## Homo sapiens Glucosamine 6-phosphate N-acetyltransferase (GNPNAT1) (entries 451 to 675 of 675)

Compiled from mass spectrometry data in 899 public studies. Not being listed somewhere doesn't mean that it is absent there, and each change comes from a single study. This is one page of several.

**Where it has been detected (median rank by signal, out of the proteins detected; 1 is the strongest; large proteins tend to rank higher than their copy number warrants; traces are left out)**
- dermal microvascular endothelial cells — #3500 of 6700 (2 studies, 3400 to 3700)
- naive T cells — #3200 of 5400 (1 study)
- Kasumi-1 cells — #2900 of 4500 (3 studies, 1800 to 3000)
- fibroblasts (Homo sapiens with Human betaherpesvirus 5) — #3600 of 6900 (1 study)
- OCI-AML3 cells — #3100 of 5100 (2 studies, 2100 to 4100)
- U251 cells — #3600 of 6600 (2 studies, 3500 to 3600)
- kidney cortex — #3500 of 6200 (1 study)
- PLB-985 cells — #3400 of 5900 (1 study)
- iPSC-derived midbrain dopaminergic neurons — #3600 of 6800 (2 studies, 3500 to 3800)
- colon organoids — #3100 of 4800 (2 studies, 1200 to 4900)
- MEL202 R625G-DEG cells — #4000 of 7900 (1 study)
- head and neck squamous cell carcinoma tumor — #4300 of 9200 (1 study)
- A-498 cells — #3300 of 5300 (2 studies, 1900 to 4600)
- U-937 cells — #3400 of 5800 (5 studies, 1700 to 4300)
- PNT1A cells — #3300 of 5300 (1 study)
- GSC456 glioblastoma stem cells — #3800 of 7000 (1 study)
- RS4;11 cells — #3500 of 5800 (1 study)
- THP-1 cells — #3500 of 6000 (5 studies, 1200 to 4100)
- EBC-1 cells — #3800 of 7100 (1 study)
- OVSAHO cells — #3200 of 5000 (1 study)
- HEL cells — #3400 of 5500 (1 study)
- retinal pigment epithelium — #3900 of 7100 (1 study)
- MM.1S cells — #3600 of 6100 (4 studies, 3400 to 4200)
- HLE-B3 cells — #3200 of 4600 (1 study)
- iPSC-derived cardiac cells — #3900 of 6800 (1 study)
- T2 cells — #3200 of 4700 (1 study)
- HEL92.1.7 cells — #3600 of 5800 (1 study)
- iPSC-derived macrophages — #4000 of 7200 (2 studies, 3600 to 4400)
- adrenal gland — #3800 of 6300 (1 study)
- ML-2 cells — #3700 of 5800 (1 study)
- KBM-7 cells — #4200 of 7500 (1 study)
- iPSC-derived neuronal cells — #4200 of 7600 (1 study)
- brain organoids (Homo sapiens with Oropouche virus) — #3500 of 5200 (1 study)
- CD34+ hematopoietic stem/progenitor cells — #4000 of 7000 (1 study)
- KURAMOCHI cells — #3400 of 5100 (1 study)
- LP-1 cells — #4400 of 8100 (1 study)
- myocardium — #3800 of 6000 (1 study)
- pericytes — #3900 of 6500 (1 study)
- medulloblastoma — #4300 of 7700 (2 studies, 3200 to 5400)
- NB4 cells — #3800 of 6000 (1 study)
- peripheral blood AML blasts — #3700 of 5500 (1 study)
- TT cells — #4500 of 8100 (1 study)
- iPSC-derived myoblasts — #3800 of 5700 (1 study)
- Ewing sarcoma cells — #4300 of 7300 (1 study)
- OCI-AML5 cells — #3900 of 5900 (1 study)
- pericytes (Homo sapiens with Human immunodeficiency virus 1 with Severe acute respiratory syndrome coronavirus 2) — #4100 of 6500 (1 study)
- ovarian clear cell carcinoma cells — #4000 of 6100 (1 study)
- liver spheroids — #4000 of 5900 (1 study)
- testis — #3900 of 5700 (1 study)
- EOL-1 cells — #4000 of 5900 (1 study)
- KG-1 cells — #4000 of 6000 (1 study)
- colon goblet cells — #4300 of 6800 (1 study)
- breast — #4500 of 7300 (1 study)
- NCI-H929 cells — #4800 of 8500 (1 study)
- iPSC-derived microglia — #4300 of 6700 (2 studies)
- Merkel cell carcinoma xenograft tumor (Homo sapiens with Mus musculus) — #5400 of 11000 (1 study)
- pericytes (Homo sapiens with Severe acute respiratory syndrome coronavirus 2) — #4200 of 6500 (1 study)
- iPSC-derived retinal pigment epithelium — #4600 of 7600 (1 study)
- glioma stem cells — #4900 of 8500 (2 studies, 4000 to 5900)
- proximal tubular epithelial cells — #4300 of 6400 (1 study)
- JJN-3 cells — #5100 of 8400 (1 study)
- organotypic epidermis — #4600 of 6700 (1 study)
- embryoid bodies — #4800 of 7200 (1 study)
- OV231 cells — #4900 of 7200 (1 study)
- iPSC-derived neural cells — #5400 of 8300 (1 study)
- medulloblastoma tumor — #5500 of 8300 (1 study)
- OPM-2 cells — #5600 of 8100 (1 study)
- D283 Med cells — #6600 of 9600 (1 study)

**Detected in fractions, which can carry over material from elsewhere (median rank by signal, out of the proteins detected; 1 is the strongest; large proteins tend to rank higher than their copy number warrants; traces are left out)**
- SW480 cells, culture medium — #850 of 5100 (1 study)
- COLO 205 cells, culture medium — #600 of 2200 (1 study)
- LS1034 cells, culture medium — #980 of 5700 (1 study)
- pancreatic ductal adenocarcinoma cells, secretome — #720 of 3100 (1 study)
- Jurkat cells, extracellular vesicles — #800 of 3600 (1 study)
- HEK293F cells, cytoplasm — #1100 of 5700 (1 study)
- HNSCC cell lines, culture medium — #820 of 3000 (1 study)
- KBM-7 cells, chromatin — #910 of 3200 (1 study)
- U2OS cells, mitochondrial membranes — #1000 of 3600 (1 study)
- MDA-MB-231 cells, cytosol — #1100 of 4200 (1 study)
- liver, low-speed pellet — #1000 of 3600 (1 study)
- colorectal cancer organoids, culture medium — #1100 of 3700 (1 study)
- BEAS-2B cells, cytoplasm — #1100 of 3800 (1 study)
- iPSC-derived cardiac fibroblast matrix, decellularized extracellular matrix — #1400 of 5700 (1 study)
- IMR-90 cells, soluble fraction — #1900 of 7100 (1 study)
- fibroblasts, cytosol — #1800 of 6100 (1 study)

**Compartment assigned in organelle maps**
- nucleus (UniProt gives Golgi and endosome membrane) — U2OS cells, Flp-In 293 cells
- cytosol (UniProt gives Golgi and endosome membrane) — NCI-H2009 cells, HEK293 cells, SGBS preadipocytes

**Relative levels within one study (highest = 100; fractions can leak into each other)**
- pleura cancer cell lines 100, thyroid cancer cells 85, stomach cancer cell lines 84, prostate cancer cell lines 82, down to bone cancer cell lines 30
- LCC2 cells 100, MCF7 cells 65, SK-BR-3 cells 58, HCC1954 cells 49, down to HCC1569 cells 26
- MDA-MB-453 cells 100, SUM185PE cells 82, MDA-MB-468 cells 52, BT-549 cells 47, down to HCC1599 cells 37
- KG-1a cells 100, ME-1 cells 99, UT-7 cells 84, SET-2 cells 82, down to OCI-AML2 cells 15
- A375 cells 100, RPMI-7951 cells 66, SH-4 cells 62, SK-MEL-1 cells 45, down to G-361 cells 32
- RPMI-8402 cells 100, NALM-16 cells 93, MOLT-4 cells 83, HAL-01 cells 81, down to COG-LL-394h cells 32
- KYSE-270 cells 100, SU.86.86 cells 79, COR-L24 cells 20, TT cells 11
- NUGC cells 100, MKN cells 49, HFE cells 28
- SK-N-AS cells 100, Jurkat cells 48, CAL-33 cells 48, HEK293T cells 42
- U2OS cells 100, RPE1 cells 45, HEK293T cells 43, HCT116 cells 28
- HuH-1 cells 100, PLC/PRF/5 cells 73, HepG2 cells 44, Huh7 cells 27, down to SNU-387 cells 17
- MCF7 cells 100, NCI-H2030 cells 75, SK-MEL-147 cells 56, A431 cells 51, down to K562 cells 19
- SW1990 cells 100, Panc 10.05 cells 90, MIA PaCa-2 cells 51, PANC-1 cells 47, down to AsPC-1 cells 33
- MCF7 cells 100, RKO cells 47, LNCaP cells 42, U2OS cells 33, down to GAMG cells 8
- HuH-1 cells 100, PLC/PRF/5 cells 73, HepG2 cells 44, Huh7 cells 27, down to SNU-387 cells 16
- astrocytes membranes 100, GIN28 cells membranes 49, GIN31 cells membranes 47, GIN8 cells membranes 40
- pancreatic stellate cells 100, PANC-1 and stellate cell co-culture 44, PANC-1 cells 38
- A2780 cells 100, ES-2 cells 67, NIH:OVCAR-3 cells 49, JHOC-5 cells 33, down to CaOV3 cells 19
- fractions of neural stem cells: cytosol 100, whole 87, nucleus 28
- MOLM-16 cells 100, K562 cells 37, NOMO-1 cells 31

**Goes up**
- human 22Rv1 prostate cancer cells | PeS-9 (4 µM, 48 h) vs DMSO vehicle | 2× (n=3)
- human A1847 ovarian cancer cells | thalidomide-degrader-resistant vs parental | 1.6× (n=4)
- concentrated conditioned medium of human bone marrow-derived multipotent stromal cells cultured in serum-free medium | CHIR99021 vs untreated | 1.6× (n=4)
- concentrated conditioned medium of human bone marrow-derived multipotent stromal cells cultured in serum-free medium | CHIR99021 plus IFN-gamma vs untreated | 1.5× (n=4)
- surgically resected breast tissue from patients with triple-negative breast cancer | triple-negative breast tumor vs matched adjacent non-tumor tissue | 4.2× (n=9)
- human Calu-3 cells | SARS-CoV-2 infection (24 h) vs mock | 1.7× (n=3)
- colon tissue from colorectal cancer patients | colorectal cancer tumor vs adjacent normal tissue | 1.5× (n=45)
- normal human dermal fibroblasts cultured in vitro | conversion into adipocyte-like cells vs non-converted fibroblasts | 7.2× (n=6)
- human Flp-In T-REx HEK293 cells inducibly expressing V5-FLAG-tagged GCase or empty vector | E326K GCase overexpression vs empty vector | 1.6× (n=2)
- human HEK cells with inducible His-tagged SPG7 | doxycycline-induced SPG7 E409Q vs uninduced (DMSO) | 1.7× (n=5)
- human HEK293T cells | miR-34a vs negative control siRNA | 1.3× (n=5)
- human HEK293T cells | abasic-modified miR-34a vs negative control siRNA | 1.3× (n=5)
- human HEK293T cells | MG132 vs DMSO in cysteine-free medium | 3.2× (n=4)
- human HEK293T cells | MLN4924 vs DMSO in cysteine-free medium | 2.5× (n=4)
- hepatic progenitor cells (day 9 of differentiation) derived from human embryonic stem cells | HNF4A SUMO consensus motif mutant (K365R, D367A) vs wild type, at day 9 | 2× (n=4)
- proliferative early-passage human IMR90 lung fibroblasts | Inflachromene (5 days) vs untreated | 1.6× (n=3)
- human K029A melanoma cells | chronic BRAF-inhibitor resistant vs parental, both DMSO-treated | 2× (n=3)
- human K562 chronic myeloid leukemia cells and their imatinib-resistant derivative ImR | imatinib-resistant ImR vs parental K562, both drug-free | 2.2× (n=4)
- human LNCaP cells grown in charcoal-stripped serum medium | 10 nM R1881 vs ethanol vehicle | 1.6× (n=3)
- lung tissue of non-small cell lung cancer patients | lung tumor vs normal tumor-adjacent tissue | 2.1× (n=25)
- human MCF10A cells | TGF-β1 (10 days) vs untreated | 1.7× (n=2)
- human MCF7 breast cancer cells | long-term estrogen-deprived (LTED) vs parental, both serum-starved and unstimulated | 2.3× (n=3)
- human MCF7 breast cancer cells | tamoxifen-resistant (TAMR) vs parental, both serum-starved and unstimulated | 1.6× (n=3)
- human MCF7 breast cancer cells | long-term estrogen-deprived (LTED) cells in their own estrogen-free medium vs parental cells in normal medium | 1.9× (n=3)
- human MCF7 breast cancer cells | tamoxifen-resistant (TAMR) cells with 4-hydroxytamoxifen vs parental cells in normal medium | 1.6× (n=3)
- human MCF7 breast cancer cells | long-term estrogen deprivation vs parental regular medium | 2.2× (n=3)
- human MDA-MB-231BR breast cancer cells | Plasmax vs DMEM culture medium | quantified only in Plasmax (n=3)
- human MOLM-14 acute myeloid leukemia cells | 100 nM crenolanib vs DMSO control | 1.3× (n=3)
- pancreatic cells differentiated in vitro from human embryonic stem cell line HUES8 | day 59 duct-like organoids vs day 13 pancreatic progenitors | 1.6× (n=3)
- human PC-3 prostate cancer cells | long-term zinc treatment vs untreated | 1.6× (n=3)
- human PC3 prostate cancer cells vs human RWPE-1 benign prostate epithelial cells | PC3 prostate cancer cells vs benign RWPE-1 cells, both in MEM | 1.6× (n=3)
- laser-microdissected cells from formalin-fixed prostate tissue of a patient with signet ring cell carcinoma | signet ring carcinoma cells vs non-cancerous epithelial cells | 8.8× (n=3)
- human RD embryonal rhabdomyosarcoma cells | STAU1 knockdown vs control | 2.4× (n=3)
- full-thickness skin biopsies from leg wounds of healthy older adults | 2 days after wounding vs 1 day after wounding | 1.3× (n=14)
- full-thickness skin biopsies from leg wounds of healthy older adults | 7 days after wounding vs 1 day after wounding | 1.6× (n=14)
- skin tape strips from adults with moderate-to-severe atopic dermatitis, abrocitinib arm | abrocitinib 4 weeks vs before treatment, lesional skin | 1.9× (n=11)

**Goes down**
- human 22Rv1 prostate cancer cells | long-term zinc treatment vs untreated | 1.7× (n=3)
- adrenal gland tissue from children | adrenocortical tumour vs normal adrenal tissue | 1.6× (n=32)
- human CD4+ T cells infected in vitro with wild-type HIV-1 | tazemetostat vs DMSO, wild-type HIV-1 infection | 1.8× (n=6)
- cultured human cells | FBL knockdown vs scrambled control, 96 h | 1.5× (n=3)
- human HCC827 lung adenocarcinoma cells | gefitinib-resistant HCC827/GR vs parental HCC827 | 3× (n=3)
- human HEK293T cells | chronic heat stress 39 °C for 4 days vs 37 °C, wild type | 1.8× (n=3)
- human HEK293T cells | chronic heat stress 39 °C for 4 days vs 37 °C, Hsp90α knockout | 1.5× (n=3)
- human HEK293T cells | chronic heat stress 39 °C for 4 days vs 37 °C, Hsp90β knockout | 1.6× (n=3)
- CD34-positive hematopoietic stem cells from mobilized peripheral blood of healthy donors, expanded in vitro | 14 days on 3D PDMS scaffolds vs day 0 | 1.5× (n=4)
- human HFF-1 foreskin fibroblasts | HCMV infection (72 h) vs mock, in ZAP knockout cells | 1.8× (n=4)
- human HFFF-TERT fibroblasts | MG132 (from 2 h after infection) vs no MG132, in vaccinia virus infection at 12 h | 1.4× (n=3)
- human HMC3 microglial cells | Torin2 (24 h) vs DMSO | 1.5× (n=3)
- human imBMEP-A immortalized bone marrow erythroid progenitor cells | day 7 vs day 0 of differentiation | 3.8× (n=8)
- human hiPSC-derived Ngn2-induced neurons vs human hiPSCs | Ngn2-induced neurons (18 days) vs hiPSCs | 4.8× (n=2)
- H9 human embryonic stem cells differentiating into induced neurons by NGN2 induction | day 8 vs day 0 of neuronal differentiation | 1.9× (n=2)
- H9 human embryonic stem cells differentiating into induced neurons by NGN2 induction | day 10 vs day 0 of neuronal differentiation | 2.2× (n=2)
- H9 human embryonic stem cells differentiating into induced neurons by NGN2 induction | day 12 vs day 0 of neuronal differentiation | 2× (n=2)
- human iPSC-derived NGN2-induced glial-free excitatory neurons (igNeurons) differentiated from iPSCs | 9 days of differentiation vs undifferentiated iPSCs | quantified only in iPSC day 0 (n=3)
- human iPSC-derived NGN2-induced glial-free excitatory neurons (igNeurons) differentiated from iPSCs | day 40 neurons vs undifferentiated iPSCs | quantified only in iPSC day 0 (n=3)
- human iPSC-derived cells carrying doxycycline-inducible NGN2, cultured feeder-free | day 7 of neuronal induction vs undifferentiated iPSCs | 4.3× (n=3)
- human iPSC-derived cells carrying doxycycline-inducible NGN2, cultured feeder-free | day 14 of neuronal induction vs undifferentiated iPSCs | 5.3× (n=3)
- human iPSC-derived cardiomyocytes | day 60 vs day 5 of maturation, wild type | 5.2× (n=3)
- human iPSC-derived cardiomyocytes | day 60 vs day 5 of maturation, cTnC D65A mutant | 3.3× (n=3)
- human KOLF2.1J iPSCs differentiated into neurons in culture | day 7 of neuronal differentiation vs undifferentiated iPSCs | 3.6× (n=5)
- human KOLF2.1J iPSCs differentiated into neurons in culture | day 10 of neuronal differentiation vs undifferentiated iPSCs | 4.5× (n=5)
- human KOLF2.1J iPSCs differentiated into neurons in culture | day 14 of neuronal differentiation vs undifferentiated iPSCs | 5.9× (n=5)
- human KOLF2.1J iPSCs differentiated into neurons in culture | day 21 of neuronal differentiation vs undifferentiated iPSCs | 6.2× (n=5)
- human KOLF2.1J iPSCs differentiated into neurons in culture | day 28 of neuronal differentiation vs undifferentiated iPSCs | 6.4× (n=5)
- human NGN3-inducible iPSC-derived neurons (NGN3m line) differentiated in culture | day 3 vs day 0 of doxycycline-induced NGN3 differentiation | 1.6× (n=3)
- human NGN3-inducible iPSC-derived neurons (NGN3m line) differentiated in culture | day 5 vs day 0 of doxycycline-induced NGN3 differentiation | 2.9× (n=3)
- human NGN3-inducible iPSC-derived neurons (NGN3m line) differentiated in culture | day 5 vs day 3 of doxycycline-induced NGN3 differentiation | 1.8× (n=3)
- human Ff-I01 iPSCs differentiated into hepatocyte-like cells in 2D culture | day 7 of differentiation vs day 0 iPSCs | 2× (n=3)
- human Ff-I01 iPSCs differentiated into hepatocyte-like cells in 2D culture | day 9 of differentiation vs day 0 iPSCs | 2.1× (n=3)
- human Ff-I01 iPSCs differentiated into hepatocyte-like cells in 2D culture | day 11 of differentiation vs day 0 iPSCs | 2.9× (n=3)
- human Ff-I01 iPSCs differentiated into hepatocyte-like cells in 2D culture | day 13 of differentiation vs day 0 iPSCs | 3.4× (n=3); this study has 2 more such comparisons
- human jejunal enteroids derived from adult stem cells | apical-out suspension culture vs Matrigel culture, both in differentiation medium for 6 days | 1.7× (n=4)
- immortalized human KM155C25 skeletal muscle satellite cells | differentiation day 2 (48 h) vs proliferating myoblasts (day -1) | 1.6× (n=3)
- immortalized human KM155C25 skeletal muscle satellite cells | differentiation day 3 (72 h) vs proliferating myoblasts (day -1) | 1.8× (n=3)
- immortalized human KM155C25 skeletal muscle satellite cells | differentiation day 4 (96 h) vs proliferating myoblasts (day -1) | 2× (n=3)
- liver tissue from patients with hepatocellular carcinoma | hepatocellular carcinoma tumor vs adjacent non-tumor tissue | 3.6× (n=124)
- liver tissue of hepatocellular carcinoma patients | hepatocellular carcinoma tumor vs matched adjacent non-tumor tissue | 2.9× (n=8)
- formalin-fixed paraffin-embedded liver tissue from patients with hepatocellular carcinoma | lymphocyte-rich hepatocellular carcinoma vs adjacent normal tissue | 1.7× (n=13)
- immune cell-depleted cell pellets (tumor, hepatocyte and stromal cells) from liver tissue of patients with hepatocellular carcinoma | hepatocellular carcinoma tumor vs adjacent non-tumorous liver | 5× (n=29)
- RIPA-soluble protein fraction of human liver tissue | severe alcohol-related hepatitis vs healthy liver | 2.6× (n=11)
- RIPA-soluble protein fraction of human liver tissue | severe alcohol-related hepatitis vs alcohol-related cirrhosis | 2.3× (n=12)
- human LUHMES cells differentiated towards neurons in culture | day 15 of differentiation vs day 0, wild type | 3.1× (n=3)
- early-stage non-small cell lung cancer tumours | squamous cell carcinoma vs adenocarcinoma | 1.3× (n=32)
- human MCF-7 breast cancer cells FACS-sorted from 3D spheroids | co-culture with neural progenitor cells vs spheroids alone | 2.1× (n=4)
- human MDA-MB-231 breast cancer cells | NEDD4 siRNA knockdown vs control siRNA | 1.7× (n=3)
- human MDA-MB-231 breast cancer cells | palbociclib (7 days) vs DMSO, in serum-containing medium | 1.3× (n=2)
- human MO3.13 oligodendroglial cell line | PMA (96 h) vs untreated | 1.8× (n=3)
- formalin-fixed paraffin-embedded pancreas tissue from people | pancreatoblastoma vs normal | 2.4× (n=9)
- formalin-fixed paraffin-embedded pancreas tissue from people | pancreatic ductal adenocarcinoma vs normal | 3.5× (n=9)
- human PaTu-8902 pancreatic cancer cells | 500 nM brequinar (7 days) vs DMSO | 1.4× (n=3)
- human ReNcell neural stem cells differentiated into neurons | day 18 vs day 0 of neuronal induction, 2D culture | 1.9× (n=2)
- human ReNcell neural stem cells differentiated into neurons | day 18 vs day 0 of neuronal induction, 3D culture | 1.5× (n=2)
- human SH-SY5Y neuroblastoma cells | retinoic acid (7 days) vs vehicle | 1.7× (n=3)
- human SH-SY5Y neuroblastoma cells | differentiated vs undifferentiated, wild type | 2.4× (n=3)
- human SH-SY5Y neuroblastoma cells infected with Trypanosoma cruzi | ST8Sia2 siRNA silencing vs transfection reagent alone, both infected with T. cruzi | 1.9× (n=3)
- human SH-SY5Y neuroblastoma cells | retinoic acid in 10% FBS for 6 days vs undifferentiated | 1.5× (n=3)
- human U251 glioblastoma cells under continuous temozolomide treatment | temozolomide for 6 days vs untreated | 1.8× (n=5)

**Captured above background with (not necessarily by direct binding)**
- surface-biotinylated proteins from immortalized human astrocyte cell line | biotin-labelled surface pull-down vs no-biotin control | quantified only in Astro biotin (n=3)
- pull-downs with NeutrAvidin beads from lysates of human bone marrow stromal cells | 6psHA pull-down vs biotin alone | quantified only in 6psHA (n=5)
- anti-GFP pull-downs from human U2OS cells | GFP-TPX2 pull-down vs GFP alone | quantified only in GFP-TPX2 (n=3)

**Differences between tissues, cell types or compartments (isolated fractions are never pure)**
- Homo sapiens CD4+ T cells | nucleus vs cytosol, resting cells | 3.9× lower (n=3)
- Homo sapiens CD4+ T cells | membrane/organelle fraction vs cytosol, resting cells | 1.8× lower (n=3)
- conditioned medium of human DiFi colorectal cancer cells | supermeres vs extracellular vesicle pellet, 3D culture | 7× lower (n=3)
- Homo sapiens | foreskin fibroblasts vs HS980 embryonic stem cells | 1.3× higher (n=3)
- Homo sapiens | immortalized HCMEC/D3 cells vs primary HBMVEC | 2.4× higher (n=3)
- Homo sapiens | HCT116 vs HCT15 cells, both with BSA vehicle | 3.4× lower (n=6)
- Homo sapiens HEK293F cells | nuclear fraction vs cytoplasmic fraction | 7.5× lower (n=4)
- Homo sapiens | HepG2 cells vs PH5CH hepatocytes | 1.9× higher (n=3)
- Homo sapiens | HUVECs vs iPSCs | 2.3× higher (n=3)
- Homo sapiens | KURAMOCHI vs NIHOVCAR3 cells | 2.1× lower (n=6)
- Homo sapiens | liver sinusoidal endothelial cells vs hepatocytes | 2.5× lower (n=3)
- Homo sapiens | MCF-7 vs HEK293 cells | 3.8× higher (n=3)
- human neural stem cells | nucleus vs whole cell input | 2.9× lower (n=4)
- human neural stem cells | nucleus vs cytosol | 3.5× lower (n=4)
- Homo sapiens | islets vs exocrine tissue, non-pregnant | 6.3× lower (n=6)
- Homo sapiens | RKO cells vs iPSCs | 2.2× higher (n=3)
- human SW620 colorectal cancer cells | large extracellular vesicles vs cell lysate | 1.5× higher (n=3)

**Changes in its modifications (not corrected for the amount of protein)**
- K115 acetylation (Q96EK6): human HAP1 cells | HDAC3 knockout with catalytically inactive HDAC3 vs wild type | 1.5× lower (n=3)
- K166 acetylation (Q96EK6): human HAP1 cells | HDAC3 knockout with catalytically inactive HDAC3 vs wild type | 1.5× lower (n=3)